## Bos taurus Mitochondrial poly(A) polymerase (MTPAP)

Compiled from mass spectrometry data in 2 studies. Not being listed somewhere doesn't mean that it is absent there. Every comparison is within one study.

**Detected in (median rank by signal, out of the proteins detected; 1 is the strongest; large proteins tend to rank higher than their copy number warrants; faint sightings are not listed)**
MDBK cells | rank 1100 of 3100 (1 study)
MDBK cells (Bos taurus with Caprine alphaherpesvirus 1) | rank 1200 of 3100 (1 study)
kidney | rank 2500 of 5200 (1 study)